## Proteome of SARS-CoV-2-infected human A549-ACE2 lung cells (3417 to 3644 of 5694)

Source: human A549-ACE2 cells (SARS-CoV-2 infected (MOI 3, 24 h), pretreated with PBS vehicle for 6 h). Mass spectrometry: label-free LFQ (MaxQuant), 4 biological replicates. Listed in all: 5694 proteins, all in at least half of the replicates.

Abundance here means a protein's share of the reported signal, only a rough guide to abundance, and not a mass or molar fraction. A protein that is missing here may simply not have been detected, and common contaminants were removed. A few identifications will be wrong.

| rank | symbol | accession | description | share (ppm) | seen in |
| --- | --- | --- | --- | --- | --- |
| 3417 | RIDA | P52758 | 2-iminobutanoate/2-iminopropanoate deaminase | 32 | 4/4 |
| 3418 | NECTIN3 | Q9NQS3 | Nectin-3 | 32 | 4/4 |
| 3419 | CMSS1 | Q9BQ75 | Protein CMSS1 | 32 | 4/4 |
| 3420 | GOLGA1 | Q92805 | Golgin subfamily A member 1 | 32 | 4/4 |
| 3421 | SCAMP4 | Q969E2 | Secretory carrier-associated membrane protein 4 | 32 | 4/4 |
| 3422 | VAMP8 | Q9BV40 | Vesicle-associated membrane protein 8 | 32 | 4/4 |
| 3423 | POLDIP3 | Q9BY77 | Polymerase delta-interacting protein 3 | 31 | 4/4 |
| 3424 | PIGK | Q92643 | GPI-anchor transamidase | 31 | 4/4 |
| 3425 | RHBDD2 | Q6NTF9 | Rhomboid domain-containing protein 2 | 31 | 4/4 |
| 3426 | OTULIN | Q96BN8 | Ubiquitin thioesterase otulin | 31 | 4/4 |
| 3427 | NDUFV3 | P56181 | NADH dehydrogenase [ubiquinone] flavoprotein 3, mitochondrial | 31 | 4/4 |
| 3428 | PABPN1 | Q86U42 | Polyadenylate-binding protein 2 | 31 | 2/4 |
| 3429 | CWC27 | Q6UX04 | Spliceosome-associated protein CWC27 homolog | 31 | 4/4 |
| 3430 | SERPINB8 | P50452 | Serpin B8 | 31 | 4/4 |
| 3431 | SKIC3 | Q6PGP7 | Superkiller complex protein 3 | 31 | 4/4 |
| 3432 | MOV10 | Q9HCE1 | Helicase MOV-10 | 31 | 4/4 |
| 3433 | MAP4K4 | O95819 | Mitogen-activated protein kinase kinase kinase kinase 4 | 31 | 4/4 |
| 3434 | POLR2D | O15514 | DNA-directed RNA polymerase II subunit RPB4 | 31 | 4/4 |
| 3435 | GOLIM4 | O00461 | Golgi integral membrane protein 4 | 31 | 4/4 |
| 3436 | CREG1 | O75629 | Protein CREG1 | 31 | 4/4 |
| 3437 | INTS14 | Q96SY0 | Integrator complex subunit 14 | 31 | 4/4 |
| 3438 | AGRN | O00468 | Agrin | 31 | 4/4 |
| 3439 | B3GLCT | Q6Y288 | Beta-1,3-glucosyltransferase | 31 | 4/4 |
| 3440 | PRC1 | O43663 | Protein regulator of cytokinesis 1 | 31 | 4/4 |
| 3441 | DLG1 | Q12959 | Disks large homolog 1 | 31 | 4/4 |
| 3442 | USP11 | P51784 | Ubiquitin carboxyl-terminal hydrolase 11 | 31 | 4/4 |
| 3443 | SH3PXD2B | A1X283 | SH3 and PX domain-containing protein 2B | 31 | 4/4 |
| 3444 | TOR3A | Q9H497 | Torsin-3A | 31 | 4/4 |
| 3445 | SNX9 | Q9Y5X1 | Sorting nexin-9 | 31 | 4/4 |
| 3446 | CMBL | Q96DG6 | Carboxymethylenebutenolidase homolog | 31 | 4/4 |
| 3447 | EXOC7 | Q9UPT5 | Exocyst complex component 7 | 31 | 4/4 |
| 3448 | NHERF2 | Q15599 | Na(+)/H(+) exchange regulatory cofactor NHE-RF2 | 31 | 4/4 |
| 3449 | HTRA2 | O43464 | Serine protease HTRA2, mitochondrial | 31 | 4/4 |
| 3450 | ARHGEF7 | Q14155 | Rho guanine nucleotide exchange factor 7 | 31 | 4/4 |
| 3451 | MTOR | P42345 | Serine/threonine-protein kinase mTOR | 31 | 4/4 |
| 3452 | ARHGAP35 | Q9NRY4 | Rho GTPase-activating protein 35 | 31 | 4/4 |
| 3453 | MRPL28 | Q13084 | Large ribosomal subunit protein bL28m | 31 | 4/4 |
| 3454 | PIK3R4 | Q99570 | Phosphoinositide 3-kinase regulatory subunit 4 | 31 | 4/4 |
| 3455 | AAR2 | Q9Y312 | Protein AAR2 homolog | 31 | 4/4 |
| 3456 | USP8 | P40818 | Ubiquitin carboxyl-terminal hydrolase 8 | 31 | 4/4 |
| 3457 | MINPP1 | Q9UNW1 | Multiple inositol polyphosphate phosphatase 1 | 31 | 4/4 |
| 3458 | ELF3 | P78545 | ETS-related transcription factor Elf-3 | 31 | 4/4 |
| 3459 | STAU2 | Q9NUL3 | Double-stranded RNA-binding protein Staufen homolog 2 | 31 | 4/4 |
| 3460 | ZNF512 | Q96ME7 | Zinc finger protein 512 | 31 | 4/4 |
| 3461 | ECD | O95905 | Protein ecdysoneless homolog | 31 | 4/4 |
| 3462 | ERLEC1 | Q96DZ1 | Endoplasmic reticulum lectin 1 | 31 | 4/4 |
| 3463 | RPUSD2 | Q8IZ73 | Pseudouridylate synthase RPUSD2 | 31 | 4/4 |
| 3464 | ANKRD46 | Q86W74 | Ankyrin repeat domain-containing protein 46 | 31 | 4/4 |
| 3465 | B4GALT1 | P15291 | Beta-1,4-galactosyltransferase 1 | 31 | 4/4 |
| 3466 | MLF2 | Q15773 | Myeloid leukemia factor 2 | 31 | 4/4 |
| 3467 | CUSTOS | Q96C57 | Protein CUSTOS | 31 | 4/4 |
| 3468 | AGTRAP | Q6RW13 | Type-1 angiotensin II receptor-associated protein | 31 | 4/4 |
| 3469 | ITGA5 | P08648 | Integrin alpha-5 | 31 | 4/4 |
| 3470 | GNPAT | O15228 | Dihydroxyacetone phosphate acyltransferase | 31 | 4/4 |
| 3471 | ZC3HC1 | Q86WB0 | Zinc finger C3HC-type protein 1 | 31 | 4/4 |
| 3472 | COX11 | Q9Y6N1 | Cytochrome c oxidase assembly protein COX11, mitochondrial | 31 | 3/4 |
| 3473 | HK1 | P19367 | Hexokinase-1 | 31 | 4/4 |
| 3474 | KRAS | P01116 | GTPase KRas | 31 | 4/4 |
| 3475 | F11R | Q9Y624 | Junctional adhesion molecule A | 31 | 4/4 |
| 3476 | IWS1 | Q96ST2 | Protein IWS1 homolog | 31 | 4/4 |
| 3477 | IKBKB | O14920 | Inhibitor of nuclear factor kappa-B kinase subunit beta | 31 | 4/4 |
| 3478 | MON2 | Q7Z3U7 | Protein MON2 homolog | 31 | 4/4 |
| 3479 | NAA35 | Q5VZE5 | N-alpha-acetyltransferase 35, NatC auxiliary subunit | 31 | 4/4 |
| 3480 | UEVLD | Q8IX04 | Ubiquitin-conjugating enzyme E2 variant 3 | 31 | 4/4 |
| 3481 | ARAF | P10398 | Serine/threonine-protein kinase A-Raf | 31 | 4/4 |
| 3482 | TSKU | Q8WUA8 | Tsukushi | 31 | 4/4 |
| 3483 | PNKP | Q96T60 | Bifunctional polynucleotide phosphatase/kinase | 31 | 4/4 |
| 3484 | SLC25A4 | P12235 | ADP/ATP translocase 1 | 31 | 4/4 |
| 3485 | ATG9A | Q7Z3C6 | Autophagy-related protein 9A | 31 | 4/4 |
| 3486 | WDFY1 | Q8IWB7 | WD repeat and FYVE domain-containing protein 1 | 31 | 4/4 |
| 3487 | EPS15L1 | Q9UBC2 | Epidermal growth factor receptor substrate 15-like 1 | 31 | 4/4 |
| 3488 | ARMC6 | Q6NXE6 | Armadillo repeat-containing protein 6 | 31 | 4/4 |
| 3489 | SPAG5 | Q96R06 | Sperm-associated antigen 5 | 31 | 4/4 |
| 3490 | POLR3D | P05423 | DNA-directed RNA polymerase III subunit RPC4 | 31 | 4/4 |
| 3491 | NUDCD3 | Q8IVD9 | NudC domain-containing protein 3 | 31 | 4/4 |
| 3492 | JAG1 | P78504 | Protein jagged-1 | 31 | 4/4 |
| 3493 | PITHD1 | Q9GZP4 | PITH domain-containing protein 1 | 31 | 4/4 |
| 3494 | IGF1R | P08069 | Insulin-like growth factor 1 receptor | 31 | 4/4 |
| 3495 | TMEM9 | Q9P0T7 | Proton-transporting V-type ATPase complex assembly regulator TMEM9 | 31 | 4/4 |
| 3496 | FHL1 | Q13642 | Four and a half LIM domains protein 1 | 31 | 4/4 |
| 3497 | LGALSL | Q3ZCW2 | Galectin-related protein | 31 | 4/4 |
| 3498 | PPWD1 | Q96BP3 | Peptidylprolyl isomerase domain and WD repeat-containing protein 1 | 31 | 4/4 |
| 3499 | METTL3 | Q86U44 | N(6)-adenosine-methyltransferase catalytic subunit METTL3 | 31 | 4/4 |
| 3500 | FHOD1 | Q9Y613 | FH1/FH2 domain-containing protein 1 | 31 | 4/4 |
| 3501 | POLA1 | P09884 | DNA polymerase alpha catalytic subunit | 31 | 4/4 |
| 3502 | PATL1 | Q86TB9 | Protein PAT1 homolog 1 | 31 | 4/4 |
| 3503 | CLASP2 | O75122 | CLIP-associating protein 2 | 31 | 4/4 |
| 3504 | TMEM41A | Q96HV5 | Transmembrane protein 41A | 31 | 4/4 |
| 3505 | VIRMA | Q69YN4 | Protein virilizer homolog | 30 | 4/4 |
| 3506 | GTF3C3 | Q9Y5Q9 | General transcription factor 3C polypeptide 3 | 30 | 4/4 |
| 3507 | CSNK1D | P48730 | Casein kinase I isoform delta | 30 | 4/4 |
| 3508 | DDX10 | Q13206 | Probable ATP-dependent RNA helicase DDX10 | 30 | 4/4 |
| 3509 | USP47 | Q96K76 | Ubiquitin carboxyl-terminal hydrolase 47 | 30 | 4/4 |
| 3510 | PSMB9 | P28065 | Proteasome subunit beta type-9 | 30 | 4/4 |
| 3511 | GTF2B | Q00403 | Transcription initiation factor IIB | 30 | 4/4 |
| 3512 | SPRYD7 | Q5W111 | SPRY domain-containing protein 7 | 30 | 4/4 |
| 3513 | NBR1 | Q14596 | Next to BRCA1 gene 1 protein | 30 | 4/4 |
| 3514 | ADO | Q96SZ5 | 2-aminoethanethiol dioxygenase | 30 | 4/4 |
| 3515 | SUN2 | Q9UH99 | SUN domain-containing protein 2 | 30 | 4/4 |
| 3516 | ZNF428 | Q96B54 | Zinc finger protein 428 | 30 | 4/4 |
| 3517 | HMGA2 | P52926 | High mobility group protein HMGI-C | 30 | 4/4 |
| 3518 | NDUFB3 | O43676 | NADH dehydrogenase [ubiquinone] 1 beta subcomplex subunit 3 | 30 | 4/4 |
| 3519 | NFIC | P08651 | Nuclear factor 1 C-type | 30 | 4/4 |
| 3520 | ATP5ME | P56385 | ATP synthase F(0) complex subunit e, mitochondrial | 30 | 4/4 |
| 3521 | LRRFIP2 | Q9Y608 | Leucine-rich repeat flightless-interacting protein 2 | 30 | 4/4 |
| 3522 | BRAT1 | Q6PJG6 | Integrator complex assembly factor BRAT1 | 30 | 4/4 |
| 3523 | SMG9 | Q9H0W8 | Nonsense-mediated mRNA decay factor SMG9 | 30 | 4/4 |
| 3524 | AAMDC | Q9H7C9 | Mth938 domain-containing protein | 30 | 4/4 |
| 3525 | UBE2Q1 | Q7Z7E8 | Ubiquitin-conjugating enzyme E2 Q1 | 30 | 4/4 |
| 3526 | CDIPT | O14735 | CDP-diacylglycerol--inositol 3-phosphatidyltransferase | 30 | 4/4 |
| 3527 | STAT6 | P42226 | Signal transducer and activator of transcription 6 | 30 | 4/4 |
| 3528 | NRP2 | O60462 | Neuropilin-2 | 30 | 4/4 |
| 3529 | WWTR1 | Q9GZV5 | WW domain-containing transcription regulator protein 1 | 30 | 4/4 |
| 3530 | TSPYL1 | Q9H0U9 | Testis-specific Y-encoded-like protein 1 | 30 | 3/4 |
| 3531 | AHCTF1 | Q8WYP5 | Protein ELYS | 30 | 4/4 |
| 3532 | CCDC137 | Q6PK04 | Coiled-coil domain-containing protein 137 | 30 | 4/4 |
| 3533 | CEP41 | Q9BYV8 | Centrosomal protein of 41 kDa | 30 | 4/4 |
| 3534 | GEMIN2 | O14893 | Gem-associated protein 2 | 30 | 4/4 |
| 3535 | TIMELESS | Q9UNS1 | Protein timeless homolog | 30 | 4/4 |
| 3536 | OGFOD1 | Q8N543 | Prolyl 3-hydroxylase OGFOD1 | 30 | 4/4 |
| 3537 | TIMM8B | Q9Y5J9 | Mitochondrial import inner membrane translocase subunit Tim8 B | 30 | 4/4 |
| 3538 | MAP7D1 | Q3KQU3 | MAP7 domain-containing protein 1 | 30 | 4/4 |
| 3539 | ZC3H13 | Q5T200 | Zinc finger CCCH domain-containing protein 13 | 30 | 4/4 |
| 3540 | OSBPL9 | Q96SU4 | Oxysterol-binding protein-related protein 9 | 30 | 4/4 |
| 3541 | AURKB | Q96GD4 | Aurora kinase B | 30 | 4/4 |
| 3542 | IQGAP2 | Q13576 | Ras GTPase-activating-like protein IQGAP2 | 30 | 4/4 |
| 3543 | FAM241B | Q96D05 | Protein FAM241B | 30 | 3/4 |
| 3544 | ASF1A | Q9Y294 | Histone chaperone ASF1A | 30 | 4/4 |
| 3545 | PMEPA1 | Q969W9 | Protein TMEPAI | 30 | 4/4 |
| 3546 | CEP55 | Q53EZ4 | Centrosomal protein of 55 kDa | 30 | 4/4 |
| 3547 | DLGAP4 | Q9Y2H0 | Disks large-associated protein 4 | 30 | 4/4 |
| 3548 | CCNB1 | P14635 | G2/mitotic-specific cyclin-B1 | 30 | 4/4 |
| 3549 | VAMP7 | P51809 | Vesicle-associated membrane protein 7 | 30 | 4/4 |
| 3550 | ODR4 | Q5SWX8 | Protein odr-4 homolog | 30 | 4/4 |
| 3551 | CCDC9 | Q9Y3X0 | Coiled-coil domain-containing protein 9 | 30 | 4/4 |
| 3552 | HS2ST1 | Q7LGA3 | Heparan sulfate 2-O-sulfotransferase 1 | 30 | 4/4 |
| 3553 | ACTR10 | Q9NZ32 | Actin-related protein 10 | 30 | 4/4 |
| 3554 | METTL14 | Q9HCE5 | N(6)-adenosine-methyltransferase non-catalytic subunit METTL14 | 30 | 4/4 |
| 3555 | SCAF8 | Q9UPN6 | SR-related and CTD-associated factor 8 | 30 | 4/4 |
| 3556 | BOD1 | Q96IK1 | Biorientation of chromosomes in cell division protein 1 | 30 | 4/4 |
| 3557 | KIF11 | P52732 | Kinesin-like protein KIF11 | 30 | 4/4 |
| 3558 | RAB27B | O00194 | Ras-related protein Rab-27B | 30 | 4/4 |
| 3559 | FBXO6 | Q9NRD1 | F-box only protein 6 | 30 | 4/4 |
| 3560 | MAPK3 | P27361 | Mitogen-activated protein kinase 3 | 30 | 4/4 |
| 3561 | TTC27 | Q6P3X3 | Tetratricopeptide repeat protein 27 | 30 | 4/4 |
| 3562 | STXBP1 | P61764 | Syntaxin-binding protein 1 | 30 | 4/4 |
| 3563 | MRPL55 | Q7Z7F7 | Large ribosomal subunit protein mL55 | 30 | 4/4 |
| 3564 | METTL16 | Q86W50 | RNA N(6)-adenosine-methyltransferase METTL16 | 30 | 4/4 |
| 3565 | NDUFA11 | Q86Y39 | NADH dehydrogenase [ubiquinone] 1 alpha subcomplex subunit 11 | 30 | 4/4 |
| 3566 | LSS | P48449 | Lanosterol synthase | 30 | 4/4 |
| 3567 | ADD2 | P35612 | Beta-adducin | 30 | 4/4 |
| 3568 | LZIC | Q8WZA0 | Protein LZIC | 30 | 4/4 |
| 3569 | NPEPL1 | Q8NDH3 | Probable aminopeptidase NPEPL1 | 30 | 4/4 |
| 3570 | HINT3 | Q9NQE9 | Adenosine 5'-monophosphoramidase HINT3 | 30 | 4/4 |
| 3571 | MAPKAPK2 | P49137 | MAP kinase-activated protein kinase 2 | 30 | 4/4 |
| 3572 | ACSS1 | Q9NUB1 | Acetyl-coenzyme A synthetase 2-like, mitochondrial | 30 | 4/4 |
| 3573 | C8orf82 | Q6P1X6 | UPF0598 protein C8orf82 | 30 | 4/4 |
| 3574 | COPRS | Q9NQ92 | Coordinator of PRMT5 and differentiation stimulator | 29 | 4/4 |
| 3575 | RMDN3 | Q96TC7 | Regulator of microtubule dynamics protein 3 | 29 | 4/4 |
| 3576 | PRPF38A | Q8NAV1 | Pre-mRNA-splicing factor 38A | 29 | 4/4 |
| 3577 | TMED5 | Q9Y3A6 | Transmembrane emp24 domain-containing protein 5 | 29 | 4/4 |
| 3578 | EHD3 | Q9NZN3 | EH domain-containing protein 3 | 29 | 4/4 |
| 3579 | ARMH3 | Q5T2E6 | Armadillo-like helical domain-containing protein 3 | 29 | 4/4 |
| 3580 | MAN2A1 | Q16706 | Alpha-mannosidase 2 | 29 | 4/4 |
| 3581 | GNPDA2 | Q8TDQ7 | Glucosamine-6-phosphate deaminase 2 | 29 | 3/4 |
| 3582 | PGGT1B | P53609 | Geranylgeranyl transferase type-1 subunit beta | 29 | 4/4 |
| 3583 | MGME1 | Q9BQP7 | Mitochondrial genome maintenance exonuclease 1 | 29 | 4/4 |
| 3584 | POLR2G | P62487 | DNA-directed RNA polymerase II subunit RPB7 | 29 | 4/4 |
| 3585 | EML1 | O00423 | Echinoderm microtubule-associated protein-like 1 | 29 | 4/4 |
| 3586 | THADA | Q6YHU6 | tRNA (32-2'-O)-methyltransferase regulator THADA | 29 | 4/4 |
| 3587 | SLC44A1 | Q8WWI5 | Choline transporter-like protein 1 | 29 | 4/4 |
| 3588 | RNMT | O43148 | mRNA cap guanine-N(7) methyltransferase | 29 | 4/4 |
| 3589 | ASH2L | Q9UBL3 | Set1/Ash2 histone methyltransferase complex subunit ASH2 | 29 | 4/4 |
| 3590 | FUNDC2 | Q9BWH2 | FUN14 domain-containing protein 2 | 29 | 4/4 |
| 3591 | MAFG | O15525 | Transcription factor MafG | 29 | 4/4 |
| 3592 | ABRAXAS2 | Q15018 | BRISC complex subunit Abraxas 2 | 29 | 4/4 |
| 3593 | ZFYVE19 | Q96K21 | Abscission/NoCut checkpoint regulator | 29 | 4/4 |
| 3594 | CTSA | P10619 | Lysosomal protective protein | 29 | 4/4 |
| 3595 | TSR3 | Q9UJK0 | 18S rRNA aminocarboxypropyltransferase | 29 | 4/4 |
| 3596 | METTL13 | Q8N6R0 | eEF1A lysine and N-terminal methyltransferase | 29 | 4/4 |
| 3597 | POLD2 | P49005 | DNA polymerase delta subunit 2 | 29 | 4/4 |
| 3598 | ALKBH5 | Q6P6C2 | RNA demethylase ALKBH5 | 29 | 4/4 |
| 3599 | ORC4 | O43929 | Origin recognition complex subunit 4 | 29 | 4/4 |
| 3600 | ARFIP2 | P53365 | Arfaptin-2 | 29 | 4/4 |
| 3601 | LRRC20 | Q8TCA0 | Leucine-rich repeat-containing protein 20 | 29 | 4/4 |
| 3602 | PLPP6 | Q8IY26 | Polyisoprenoid diphosphate/phosphate phosphohydrolase PLPP6 | 29 | 4/4 |
| 3603 | UIMC1 | Q96RL1 | BRCA1-A complex subunit RAP80 | 29 | 4/4 |
| 3604 | SUN1 | O94901 | SUN domain-containing protein 1 | 29 | 4/4 |
| 3605 | PTPN2 | P17706 | Tyrosine-protein phosphatase non-receptor type 2 | 29 | 4/4 |
| 3606 | LARP7 | Q4G0J3 | La-related protein 7 | 29 | 4/4 |
| 3607 | TAF10 | Q12962 | Transcription initiation factor TFIID subunit 10 | 29 | 4/4 |
| 3608 | TUBGCP2 | Q9BSJ2 | Gamma-tubulin complex component 2 | 29 | 4/4 |
| 3609 | TRADD | Q15628 | Tumor necrosis factor receptor type 1-associated DEATH domain protein | 29 | 4/4 |
| 3610 | FLAD1 | Q8NFF5 | FAD synthase | 29 | 4/4 |
| 3611 | SPNS1 | Q9H2V7 | Protein spinster homolog 1 | 29 | 4/4 |
| 3612 | SHKBP1 | Q8TBC3 | SH3KBP1-binding protein 1 | 29 | 4/4 |
| 3613 | TXLNG | Q9NUQ3 | Gamma-taxilin | 29 | 4/4 |
| 3614 | LRRC40 | Q9H9A6 | Leucine-rich repeat-containing protein 40 | 29 | 4/4 |
| 3615 | URM1 | Q9BTM9 | Ubiquitin-related modifier 1 | 29 | 4/4 |
| 3616 | NSUN5 | Q96P11 | 28S rRNA (cytosine-C(5))-methyltransferase | 29 | 4/4 |
| 3617 | EIPR1 | Q53HC9 | EARP and GARP complex-interacting protein 1 | 29 | 4/4 |
| 3618 | BTAF1 | O14981 | TATA-binding protein-associated factor 172 | 29 | 4/4 |
| 3619 | XPNPEP3 | Q9NQH7 | Xaa-Pro aminopeptidase 3 | 29 | 4/4 |
| 3620 | TRUB1 | Q8WWH5 | Pseudouridylate synthase TRUB1 | 29 | 4/4 |
| 3621 | EMC3 | Q9P0I2 | ER membrane protein complex subunit 3 | 29 | 4/4 |
| 3622 | PACS1 | Q6VY07 | Phosphofurin acidic cluster sorting protein 1 | 29 | 4/4 |
| 3623 | MVK | Q03426 | Mevalonate kinase | 29 | 4/4 |
| 3624 | MID1IP1 | Q9NPA3 | Mid1-interacting protein 1 | 29 | 4/4 |
| 3625 | CREB1 | P16220 | Cyclic AMP-responsive element-binding protein 1 | 29 | 4/4 |
| 3626 | CDC23 | Q9UJX2 | Cell division cycle protein 23 homolog | 29 | 4/4 |
| 3627 | VPS45 | Q9NRW7 | Vacuolar protein sorting-associated protein 45 | 29 | 4/4 |
| 3628 | SLC38A1 | Q9H2H9 | Sodium-coupled neutral amino acid symporter 1 | 29 | 4/4 |
| 3629 | NDUFC1 | O43677 | NADH dehydrogenase [ubiquinone] 1 subunit C1, mitochondrial | 29 | 4/4 |
| 3630 | WDR44 | Q5JSH3 | WD repeat-containing protein 44 | 29 | 4/4 |
| 3631 | VPS37A | Q8NEZ2 | Vacuolar protein sorting-associated protein 37A | 29 | 4/4 |
| 3632 | LRSAM1 | Q6UWE0 | E3 ubiquitin-protein ligase LRSAM1 | 29 | 4/4 |
| 3633 | DCUN1D5 | Q9BTE7 | DCN1-like protein 5 | 29 | 4/4 |
| 3634 | MAPK14 | Q16539 | Mitogen-activated protein kinase 14 | 29 | 4/4 |
| 3635 | THOC6 | Q86W42 | THO complex subunit 6 | 29 | 4/4 |
| 3636 | PHIP | Q8WWQ0 | PH-interacting protein | 29 | 4/4 |
| 3637 | TIA1 | P31483 | Cytotoxic granule associated RNA binding protein TIA1 | 29 | 4/4 |
| 3638 | PHF23 | Q9BUL5 | PHD finger protein 23 | 29 | 4/4 |
| 3639 | ZNG1B/ZNG1A/ZNG1E/… | Q8IUF1 | Zinc-regulated GTPase metalloprotein activator 1B | 29 | 4/4 |
| 3640 | LARP4B | Q92615 | La-related protein 4B | 29 | 4/4 |
| 3641 | ZPR1 | O75312 | Zinc finger protein ZPR1 | 28 | 4/4 |
| 3642 | NTRK3 | Q16288 | NT-3 growth factor receptor | 28 | 4/4 |
| 3643 | PDZD11 | Q5EBL8 | PDZ domain-containing protein 11 | 28 | 4/4 |
| 3644 | PHF8 | Q9UPP1 | Histone lysine demethylase PHF8 | 28 | 4/4 |